# dnj-9, J domain-containing protein, Caenorhabditis elegans

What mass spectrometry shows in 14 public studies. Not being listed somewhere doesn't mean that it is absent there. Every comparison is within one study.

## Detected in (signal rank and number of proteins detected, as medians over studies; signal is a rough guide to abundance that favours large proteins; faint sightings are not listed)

young adult  #1500 of 5200 (2 studies, 930 to 2100)
whole animal  #1900 of 5500 (2 studies, 1600 to 2200)
gonad  #1500 of 2500 (1 study)
whole body  #2500 of 5100 (4 studies, 2300 to 2700)
whole organism  #2500 of 4500 (5 studies, 1800 to 3200)